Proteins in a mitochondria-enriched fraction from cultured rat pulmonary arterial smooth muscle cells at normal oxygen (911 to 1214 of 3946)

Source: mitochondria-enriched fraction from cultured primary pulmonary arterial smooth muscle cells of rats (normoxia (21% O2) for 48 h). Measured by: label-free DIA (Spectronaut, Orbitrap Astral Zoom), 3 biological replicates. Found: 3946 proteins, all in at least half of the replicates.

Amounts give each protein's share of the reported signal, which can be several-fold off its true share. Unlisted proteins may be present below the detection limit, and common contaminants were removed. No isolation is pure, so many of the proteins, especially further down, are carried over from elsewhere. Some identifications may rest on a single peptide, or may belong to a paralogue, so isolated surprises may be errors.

| Rank | Symbol | Name | Amount (%) |
| --- | --- | --- | --- |
| 911 | Inpp5a | Inositol polyphosphate-5-phosphatase A | 0.015 |
| 912 | Acad11 | Acyl-CoA dehydrogenase family member 11 | 0.015 |
| 913 | Tgm2 | Protein-glutamine gamma-glutamyltransferase 2 | 0.015 |
| 914 | Plpp3 | Phospholipid phosphatase 3 | 0.015 |
| 915 | Psma5 | Proteasome subunit alpha type-5 | 0.015 |
| 916 | Uba1 | Ubiquitin-like modifier-activating enzyme 1 | 0.015 |
| 917 | Arfip1 | Arfaptin-1 | 0.015 |
| 918 | Cox7a2 | Cytochrome c oxidase subunit 7A2, mitochondrial | 0.015 |
| 919 | Map6 | Microtubule-associated protein 6 | 0.015 |
| 920 | Qdpr | Dihydropteridine reductase | 0.015 |
| 921 | Atp6v0c | V-type proton ATPase 16 kDa proteolipid subunit c | 0.015 |
| 922 | Psmb6 | Proteasome subunit beta type-6 | 0.015 |
| 923 | Ola1 | Obg-like ATPase 1 | 0.015 |
| 924 | Pitpna | Phosphatidylinositol transfer protein alpha isoform | 0.015 |
| 925 | Slc25a10 | Mitochondrial dicarboxylate carrier | 0.015 |
| 926 | Naxe | NAD(P)H-hydrate epimerase | 0.015 |
| 927 | Pura | Transcriptional activator protein Pur-alpha | 0.015 |
| 928 | Atp6v1e1 | V-type proton ATPase subunit E 1 | 0.015 |
| 929 | Bzw1 | eIF5-mimic protein 2 | 0.015 |
| 930 | Mgat1 | Alpha-1,3-mannosyl-glycoprotein 2-beta-N-acetylglucosaminyltransferase | 0.015 |
| 931 | Eif5 | Eukaryotic translation initiation factor 5 | 0.015 |
| 932 | Arfgap3 | ADP-ribosylation factor GTPase-activating protein 3 | 0.015 |
| 933 | Sod1 | Superoxide dismutase [Cu-Zn] | 0.015 |
| 934 | Ass1 | Argininosuccinate synthase | 0.015 |
| 935 | G6pdx | Glucose-6-phosphate 1-dehydrogenase | 0.015 |
| 936 | Mxra8 | Matrix remodeling-associated protein 8 | 0.015 |
| 937 | B2m | Beta-2-microglobulin | 0.015 |
| 938 | App | Amyloid-beta precursor protein | 0.015 |
| 939 | Mrpl3 | Large ribosomal subunit protein uL3m | 0.015 |
| 940 | Gna13 | Guanine nucleotide-binding protein subunit alpha-13 | 0.014 |
| 941 | Pkp2 | Plakophilin-2 | 0.014 |
| 942 | Cd151 | CD151 antigen | 0.014 |
| 943 | Psap | Prosaposin | 0.014 |
| 944 | Rps12 | Small ribosomal subunit protein eS12 | 0.014 |
| 945 | Tpt1 | Translationally-controlled tumor protein | 0.014 |
| 946 | Dpp7 | Dipeptidyl peptidase 2 | 0.014 |
| 947 | Wars1 | Tryptophan--tRNA ligase, cytoplasmic | 0.014 |
| 948 | Napa | Alpha-soluble NSF attachment protein | 0.014 |
| 949 | Kras | GTPase KRas | 0.014 |
| 950 | Fis1 | Mitochondrial fission 1 protein | 0.014 |
| 951 | Clic1 | Chloride intracellular channel protein 1 | 0.014 |
| 952 | Tnnt3 | Troponin T, fast skeletal muscle | 0.014 |
| 953 | Cd36 | Platelet glycoprotein 4 | 0.014 |
| 954 | Mrpl37 | Large ribosomal subunit protein mL37 | 0.014 |
| 955 | Gar1 | H/ACA ribonucleoprotein complex subunit 1 | 0.014 |
| 956 | Zw10 | Centromere/kinetochore protein zw10 homolog | 0.014 |
| 957 | Slc27a1 | Long-chain fatty acid transport protein 1 | 0.014 |
| 958 | Prkacb | cAMP-dependent protein kinase catalytic subunit beta | 0.014 |
| 959 | Ubxn4 | UBX domain-containing protein 4 | 0.014 |
| 960 | Ddx25 | ATP-dependent RNA helicase DDX25 | 0.014 |
| 961 | Hras | GTPase HRas | 0.014 |
| 962 | Atp2b4 | Plasma membrane calcium-transporting ATPase 4 | 0.014 |
| 963 | Snap23 | Synaptosomal-associated protein 23 | 0.014 |
| 964 | Ltbp2 | Latent-transforming growth factor beta-binding protein 2 | 0.014 |
| 965 | Hk2 | Hexokinase-2 | 0.014 |
| 966 | Pak2 | Serine/threonine-protein kinase PAK 2 | 0.014 |
| 967 | Hsdl1 | Inactive hydroxysteroid dehydrogenase-like protein 1 | 0.014 |
| 968 | Atp5f1e | ATP synthase F(1) complex subunit epsilon, mitochondrial | 0.014 |
| 969 | Cpq | Carboxypeptidase Q | 0.014 |
| 970 | Pgam1 | Phosphoglycerate mutase 1 | 0.014 |
| 971 | Psma3 | Proteasome subunit alpha type-3 | 0.014 |
| 972 | Chchd6 | MICOS complex subunit Mic25 | 0.014 |
| 973 | Ptpmt1 | Phosphatidylglycerophosphatase and protein-tyrosine phosphatase 1 | 0.014 |
| 974 | Rexo2 | Oligoribonuclease, mitochondrial | 0.014 |
| 975 | Q642A4 | UPF0598 protein C8orf82 homolog | 0.014 |
| 976 | Cdk5rap3 | CDK5 regulatory subunit-associated protein 3 | 0.014 |
| 977 | Atp6v0a1 | V-type proton ATPase 116 kDa subunit a 1 | 0.014 |
| 978 | Map1b | Microtubule-associated protein 1B | 0.014 |
| 979 | Faf2 | FAS-associated factor 2 | 0.014 |
| 980 | Rhob | Rho-related GTP-binding protein RhoB | 0.014 |
| 981 | Oxsr1 | Serine/threonine-protein kinase OSR1 | 0.014 |
| 982 | Tor1aip2 | Torsin-1A-interacting protein 2 | 0.014 |
| 983 | Ywhaq | 14-3-3 protein theta | 0.014 |
| 984 | Set | Protein SET | 0.014 |
| 985 | Prkar1a | cAMP-dependent protein kinase type I-alpha regulatory subunit | 0.014 |
| 986 | Kars1 | Lysine--tRNA ligase | 0.014 |
| 987 | Srp54 | Signal recognition particle subunit SRP54 | 0.014 |
| 988 | Klc1 | Kinesin light chain 1 | 0.014 |
| 989 | Gstp1 | Glutathione S-transferase P | 0.014 |
| 990 | Stx7 | Syntaxin-7 | 0.014 |
| 991 | Psmd2 | 26S proteasome non-ATPase regulatory subunit 2 | 0.014 |
| 992 | A1m | Alpha-1-macroglobulin | 0.014 |
| 993 | Rhot1 | Mitochondrial Rho GTPase | 0.014 |
| 994 | Gpnmb | Transmembrane glycoprotein NMB | 0.014 |
| 995 | Rab13 | Ras-related protein Rab-13 | 0.014 |
| 996 | Ilf3 | Interleukin enhancer-binding factor 3 | 0.014 |
| 997 | Fuca1 | Tissue alpha-L-fucosidase | 0.013 |
| 998 | Hmox1 | Heme oxygenase 1 | 0.013 |
| 999 | Asah1 | Acid ceramidase | 0.013 |
| 1000 | Hdgf | Hepatoma-derived growth factor | 0.013 |
| 1001 | Stx18 | Syntaxin-18 | 0.013 |
| 1002 | Npc1l1 | NPC1-like intracellular cholesterol transporter 1 | 0.013 |
| 1003 | Map2k2 | Dual specificity mitogen-activated protein kinase kinase 2 | 0.013 |
| 1004 | Vps4a | Vacuolar protein sorting-associated protein 4A | 0.013 |
| 1005 | Nlrx1 | NLR family member X1 | 0.013 |
| 1006 | Tmed1 | Transmembrane emp24 domain-containing protein 1 | 0.013 |
| 1007 | Rnf185 | E3 ubiquitin-protein ligase RNF185 | 0.013 |
| 1008 | Pigs | GPI-anchor transamidase component PIGS | 0.013 |
| 1009 | Msmo1 | Methylsterol monooxygenase 1 | 0.013 |
| 1010 | Prnp | Major prion protein | 0.013 |
| 1011 | Tmem254 | Transmembrane protein 254 | 0.013 |
| 1012 | Stx4 | Syntaxin-4 | 0.013 |
| 1013 | Psmb3 | Proteasome subunit beta type-3 | 0.013 |
| 1014 | Hpcal1 | Hippocalcin-like protein 1 | 0.013 |
| 1015 | Rbbp7 | Histone-binding protein RBBP7 | 0.013 |
| 1016 | Psmb1 | Proteasome subunit beta type-1 | 0.013 |
| 1017 | Tmem214 | Transmembrane protein 214 | 0.013 |
| 1018 | Gas6 | Growth arrest-specific protein 6 | 0.013 |
| 1019 | Stip1 | Stress-induced-phosphoprotein 1 | 0.013 |
| 1020 | Rock2 | Rho-associated protein kinase 2 | 0.013 |
| 1021 | Atp2b1 | Plasma membrane calcium-transporting ATPase 1 | 0.013 |
| 1022 | Lyz1/Lyz2 | Lysozyme C-1 | 0.013 |
| 1023 | Ddah2 | Putative hydrolase DDAH2 | 0.013 |
| 1024 | Ruvbl1 | RuvB-like 1 | 0.013 |
| 1025 | Eif5b | Eukaryotic translation initiation factor 5B | 0.013 |
| 1026 | Magoh | Protein mago nashi homolog | 0.013 |
| 1027 | Plscr1 | Phospholipid scramblase 1 | 0.013 |
| 1028 | Ppp1ca | Serine/threonine-protein phosphatase PP1-alpha catalytic subunit | 0.013 |
| 1029 | Mybbp1a | Myb-binding protein 1A | 0.013 |
| 1030 | Rps15 | Small ribosomal subunit protein uS19 | 0.013 |
| 1031 | Elob | Elongin-B | 0.013 |
| 1032 | Glt8d1 | Glycosyltransferase 8 domain-containing protein 1 | 0.013 |
| 1033 | Farp1 | FERM, ARHGEF and pleckstrin domain-containing protein 1 | 0.013 |
| 1034 | Pygb | Glycogen phosphorylase, brain form | 0.013 |
| 1035 | Psmb4 | Proteasome subunit beta type-4 | 0.013 |
| 1036 | Mob1a | MOB kinase activator 1A | 0.013 |
| 1037 | Timp3 | Metalloproteinase inhibitor 3 | 0.013 |
| 1038 | Ccdc127 | Coiled-coil domain-containing protein 127 | 0.013 |
| 1039 | Far1 | Fatty acyl-CoA reductase 1 | 0.012 |
| 1040 | Pnp | Purine nucleoside phosphorylase | 0.012 |
| 1041 | Acaca | Acetyl-CoA carboxylase 1 | 0.012 |
| 1042 | Vps29 | Vacuolar protein sorting-associated protein 29 | 0.012 |
| 1043 | Pecr | Peroxisomal trans-2-enoyl-CoA reductase | 0.012 |
| 1044 | Eif4e | Eukaryotic translation initiation factor 4E | 0.012 |
| 1045 | Dynll1 | Dynein light chain 1, cytoplasmic | 0.012 |
| 1046 | Yes1 | Tyrosine-protein kinase Yes | 0.012 |
| 1047 | Dbn1 | Drebrin | 0.012 |
| 1048 | Slc12a4 | Solute carrier family 12 member 4 | 0.012 |
| 1049 | Sub1 | Activated RNA polymerase II transcriptional coactivator p15 | 0.012 |
| 1050 | Hnrnpf | Heterogeneous nuclear ribonucleoprotein F | 0.012 |
| 1051 | Vti1b | Vesicle transport through interaction with t-SNAREs homolog 1B | 0.012 |
| 1052 | Slc16a1 | Monocarboxylate transporter 1 | 0.012 |
| 1053 | Gps1 | COP9 signalosome complex subunit 1 | 0.012 |
| 1054 | Rusf1 | RUS family member 1 | 0.012 |
| 1055 | Slit3 | Slit homolog 3 protein | 0.012 |
| 1056 | Pfkl | ATP-dependent 6-phosphofructokinase, liver type | 0.012 |
| 1057 | Sh3gl1 | Endophilin-A2 | 0.012 |
| 1058 | Utrn | Utrophin | 0.012 |
| 1059 | P11517 | Hemoglobin subunit beta-2 | 0.012 |
| 1060 | Pi4k2a | Phosphatidylinositol 4-kinase type 2-alpha | 0.012 |
| 1061 | Dlg1 | Disks large homolog 1 | 0.012 |
| 1062 | Emc3 | ER membrane protein complex subunit 3 | 0.012 |
| 1063 | Grb10 | Growth factor receptor-bound protein 10 | 0.012 |
| 1064 | Slc15a4 | Solute carrier family 15 member 4 | 0.012 |
| 1065 | Sarnp | SAP domain-containing ribonucleoprotein | 0.012 |
| 1066 | Bax | Apoptosis regulator BAX | 0.012 |
| 1067 | Cpb1 | Carboxypeptidase B | 0.012 |
| 1068 | Psmd11 | 26S proteasome non-ATPase regulatory subunit 11 | 0.012 |
| 1069 | Ahcyl1 | S-adenosylhomocysteine hydrolase-like protein 1 | 0.012 |
| 1070 | Slc8a1 | Sodium/calcium exchanger 1 | 0.012 |
| 1071 | Sdf4 | 45 kDa calcium-binding protein | 0.012 |
| 1072 | Cspg4 | Chondroitin sulfate proteoglycan 4 | 0.012 |
| 1073 | Nln | Neurolysin, mitochondrial | 0.012 |
| 1074 | Rida | 2-iminobutanoate/2-iminopropanoate deaminase | 0.012 |
| 1075 | Stxbp2 | Syntaxin-binding protein 2 | 0.012 |
| 1076 | M6pr | Cation-dependent mannose-6-phosphate receptor | 0.012 |
| 1077 | Tra2b | Transformer-2 protein homolog beta | 0.012 |
| 1078 | Vamp8 | Vesicle-associated membrane protein 8 | 0.012 |
| 1079 | Pck1 | Phosphoenolpyruvate carboxykinase, cytosolic [GTP] | 0.012 |
| 1080 | Nek7 | Serine/threonine-protein kinase Nek7 | 0.012 |
| 1081 | Serpine1 | Plasminogen activator inhibitor 1 | 0.012 |
| 1082 | Aimp2 | Aminoacyl tRNA synthase complex-interacting multifunctional protein 2 | 0.012 |
| 1083 | Slc38a10 | Solute carrier family 38 member 10 | 0.012 |
| 1084 | Fstl1 | Follistatin-related protein 1 | 0.012 |
| 1085 | Ephb1 | Ephrin type-B receptor 1 | 0.012 |
| 1086 | Cpa1 | Carboxypeptidase A1 | 0.012 |
| 1087 | Impdh2 | Inosine-5'-monophosphate dehydrogenase 2 | 0.012 |
| 1088 | Chp1 | Calcineurin B homologous protein 1 | 0.012 |
| 1089 | Hmox2 | Heme oxygenase 2 | 0.012 |
| 1090 | Yme1l1 | ATP-dependent zinc metalloprotease YME1L1 | 0.012 |
| 1091 | Cul5 | Cullin-5 | 0.012 |
| 1092 | Get3 | ATPase Get3 | 0.012 |
| 1093 | Abhd16a | Phosphatidylserine lipase ABHD16A | 0.012 |
| 1094 | Cpt1b | Carnitine O-palmitoyltransferase 1, muscle isoform | 0.011 |
| 1095 | Prxl2a | Peroxiredoxin-like 2A | 0.011 |
| 1096 | Prmt1 | Protein arginine N-methyltransferase 1 | 0.011 |
| 1097 | Eif3i | Eukaryotic translation initiation factor 3 subunit I | 0.011 |
| 1098 | Psma2 | Proteasome subunit alpha type-2 | 0.011 |
| 1099 | Ppif | Peptidyl-prolyl cis-trans isomerase F, mitochondrial | 0.011 |
| 1100 | Tmx2 | Thioredoxin-related transmembrane protein 2 | 0.011 |
| 1101 | Hsph1 | Heat shock protein 105 kDa | 0.011 |
| 1102 | Vps26a | Vacuolar protein sorting-associated protein 26A | 0.011 |
| 1103 | Tfrc | Transferrin receptor protein 1 | 0.011 |
| 1104 | Eif3c | Eukaryotic translation initiation factor 3 subunit C | 0.011 |
| 1105 | Psen1 | Presenilin-1 | 0.011 |
| 1106 | Alg10b | Dol-P-Glc:Glc(2)Man(9)GlcNAc(2)-PP-Dol alpha-1,2-glucosyltransferase | 0.011 |
| 1107 | Clcn7 | H(+)/Cl(-) exchange transporter 7 | 0.011 |
| 1108 | Ndufv3 | NADH dehydrogenase [ubiquinone] flavoprotein 3, mitochondrial | 0.011 |
| 1109 | Prkar2a | cAMP-dependent protein kinase type II-alpha regulatory subunit | 0.011 |
| 1110 | Smpd2 | Sphingomyelin phosphodiesterase 2 | 0.011 |
| 1111 | Cdk16 | Cyclin-dependent kinase 16 | 0.011 |
| 1112 | Nradd | Death domain-containing membrane protein NRADD | 0.011 |
| 1113 | Fahd1 | Oxaloacetate tautomerase FAHD1, mitochondrial | 0.011 |
| 1114 | Sirt5 | NAD-dependent protein deacylase sirtuin-5, mitochondrial | 0.011 |
| 1115 | Adh5 | Alcohol dehydrogenase class-3 | 0.011 |
| 1116 | Sqstm1 | Sequestosome-1 | 0.011 |
| 1117 | Rps29 | Small ribosomal subunit protein uS14 | 0.011 |
| 1118 | Cbr4 | 3-oxoacyl-[acyl-carrier-protein] reductase | 0.011 |
| 1119 | Atp6v1c1 | V-type proton ATPase subunit C 1 | 0.011 |
| 1120 | Mapre2 | Microtubule-associated protein RP/EB family member 2 | 0.011 |
| 1121 | Itm2c | Integral membrane protein 2C | 0.011 |
| 1122 | Cryzl2 | Quinone oxidoreductase-like protein 2 | 0.011 |
| 1123 | Cps1 | Carbamoyl-phosphate synthase [ammonia], mitochondrial | 0.011 |
| 1124 | Mrps31 | Small ribosomal subunit protein mS31 | 0.011 |
| 1125 | Tor3a | Torsin-3A | 0.011 |
| 1126 | Serping1 | Plasma protease C1 inhibitor | 0.011 |
| 1127 | Nt5e | 5'-nucleotidase | 0.011 |
| 1128 | Tars2 | Threonine--tRNA ligase, mitochondrial | 0.011 |
| 1129 | Exoc4 | Exocyst complex component 4 | 0.011 |
| 1130 | Akap2 | A-kinase anchor protein 2 | 0.011 |
| 1131 | Rab31 | Ras-related protein Rab-31 | 0.011 |
| 1132 | Cast | Calpastatin | 0.011 |
| 1133 | Pmpca | Mitochondrial-processing peptidase subunit alpha | 0.011 |
| 1134 | Manba | Beta-mannosidase | 0.011 |
| 1135 | Mrps25 | Small ribosomal subunit protein mS25 | 0.011 |
| 1136 | Scd1 | Acyl-CoA desaturase 1 | 0.011 |
| 1137 | Mgat2 | Alpha-1,6-mannosyl-glycoprotein 2-beta-N-acetylglucosaminyltransferase | 0.011 |
| 1138 | Rraga/RragB | Ras-related GTP-binding protein A | 0.011 |
| 1139 | Grb14 | Growth factor receptor-bound protein 14 | 0.011 |
| 1140 | Myo1e | Unconventional myosin-Ie | 0.011 |
| 1141 | P3h4 | Endoplasmic reticulum protein SC65 | 0.011 |
| 1142 | Twf1 | Twinfilin-1 | 0.011 |
| 1143 | Rab12 | Ras-related protein Rab-12 | 0.011 |
| 1144 | Gnao1 | Guanine nucleotide-binding protein G(o) subunit alpha | 0.011 |
| 1145 | Aup1 | Lipid droplet-regulating VLDL assembly factor AUP1 | 0.011 |
| 1146 | Mlycd | Malonyl-CoA decarboxylase, mitochondrial | 0.01 |
| 1147 | P2rx4 | P2X purinoceptor 4 | 0.01 |
| 1148 | Surf1 | Surfeit locus protein 1 | 0.01 |
| 1149 | Add3 | Gamma-adducin | 0.01 |
| 1150 | Crip1 | Cysteine-rich protein 1 | 0.01 |
| 1151 | Golga5 | Golgin subfamily A member 5 | 0.01 |
| 1152 | Sorbs2 | Sorbin and SH3 domain-containing protein 2 | 0.01 |
| 1153 | Mical2 | [F-actin]-monooxygenase MICAL2 | 0.01 |
| 1154 | Ugdh | UDP-glucose 6-dehydrogenase | 0.01 |
| 1155 | Ap3m2 | AP-3 complex subunit mu-2 | 0.01 |
| 1156 | Rabac1 | Prenylated Rab acceptor protein 1 | 0.01 |
| 1157 | Rad23b | UV excision repair protein RAD23 homolog B | 0.01 |
| 1158 | Ago2 | Protein argonaute-2 | 0.01 |
| 1159 | Rheb | GTP-binding protein Rheb | 0.01 |
| 1160 | Snx1 | Sorting nexin-1 | 0.01 |
| 1161 | Ppid | Peptidyl-prolyl cis-trans isomerase D | 0.01 |
| 1162 | Git2 | ARF GTPase-activating protein GIT2 | 0.01 |
| 1163 | Ppp1r12a | Protein phosphatase 1 regulatory subunit 12A | 0.01 |
| 1164 | Ptges3 | Prostaglandin E synthase 3 | 0.01 |
| 1165 | Eif3b | Eukaryotic translation initiation factor 3 subunit B | 0.01 |
| 1166 | Cybrd1 | Plasma membrane ascorbate-dependent reductase CYBRD1 | 0.01 |
| 1167 | Pgls | 6-phosphogluconolactonase | 0.01 |
| 1168 | Ndufaf4 | NADH dehydrogenase [ubiquinone] 1 alpha subcomplex assembly factor 4 | 0.01 |
| 1169 | Hspa1a/Hspa1b | Heat shock 70 kDa protein 1A | 0.01 |
| 1170 | Sts | Steryl-sulfatase | 0.01 |
| 1171 | Arl3 | ADP-ribosylation factor-like protein 3 | 0.01 |
| 1172 | Gfm1 | Elongation factor G, mitochondrial | 0.01 |
| 1173 | Dpep1 | Dipeptidase 1 | 0.01 |
| 1174 | Fxr1 | RNA-binding protein FXR1 | 0.01 |
| 1175 | Gsr | Glutathione reductase | 0.01 |
| 1176 | Purb | Transcriptional regulator protein Pur-beta | 0.01 |
| 1177 | Slc1a5 | Neutral amino acid transporter B(0) | 0.01 |
| 1178 | Add1 | Alpha-adducin | 0.01 |
| 1179 | Cd1d | Antigen-presenting glycoprotein CD1d | 0.01 |
| 1180 | Nploc4 | Nuclear protein localization protein 4 homolog | 0.01 |
| 1181 | Rab3gap2 | Rab3 GTPase-activating protein non-catalytic subunit | 0.01 |
| 1182 | Nacc2 | Nucleus accumbens-associated protein 2 | 0.01 |
| 1183 | Nenf | Neudesin | 0.01 |
| 1184 | Nup93 | Nuclear pore complex protein Nup93 | 0.01 |
| 1185 | Eif2s3 | Eukaryotic translation initiation factor 2 subunit 3, X-linked | 0.01 |
| 1186 | Cand2 | Cullin-associated NEDD8-dissociated protein 2 | 0.01 |
| 1187 | Gstz1 | Maleylacetoacetate isomerase | 0.01 |
| 1188 | Mavs | Mitochondrial antiviral-signaling protein | 0.01 |
| 1189 | Xpo1 | Exportin-1 | 0.01 |
| 1190 | Rps21 | Small ribosomal subunit protein eS21 | 0.01 |
| 1191 | Scpep1 | Retinoid-inducible serine carboxypeptidase | 0.01 |
| 1192 | Vps45 | Vacuolar protein sorting-associated protein 45 | 0.01 |
| 1193 | Acta1 | Actin, alpha skeletal muscle | 0.01 |
| 1194 | Golga2 | Golgin subfamily A member 2 | 0.01 |
| 1195 | Ap1b1 | AP-1 complex subunit beta-1 | 0.0099 |
| 1196 | Lin7c | Protein lin-7 homolog C | 0.0099 |
| 1197 | Pam | Peptidylglycine alpha-amidating monooxygenase | 0.0099 |
| 1198 | Phf5a | PHD finger-like domain-containing protein 5A | 0.0099 |
| 1199 | Wls | Protein wntless homolog | 0.0099 |
| 1200 | Asns | Asparagine synthetase [glutamine-hydrolyzing] | 0.0099 |
| 1201 | Ap1m1 | AP-1 complex subunit mu-1 | 0.0099 |
| 1202 | Vkorc1l1 | Vitamin K epoxide reductase complex subunit 1-like protein 1 | 0.0099 |
| 1203 | Metap2 | Methionine aminopeptidase 2 | 0.0099 |
| 1204 | Slc17a5 | Sialin | 0.0099 |
| 1205 | Cstb | Cystatin-B | 0.0098 |
| 1206 | Pgm1 | Phosphoglucomutase-1 | 0.0098 |
| 1207 | Scyl1 | N-terminal kinase-like protein | 0.0098 |
| 1208 | Caprin1 | Caprin-1 | 0.0098 |
| 1209 | Mrpl41 | Large ribosomal subunit protein mL41 | 0.0098 |
| 1210 | Cdc37 | Hsp90 co-chaperone Cdc37 | 0.0097 |
| 1211 | Mrpl9 | Large ribosomal subunit protein bL9m | 0.0097 |
| 1212 | Snx5 | Sorting nexin-5 | 0.0097 |
| 1213 | Sptlc2 | Serine palmitoyltransferase 2 | 0.0097 |
| 1214 | Tsg101 | Tumor susceptibility gene 101 protein | 0.0097 |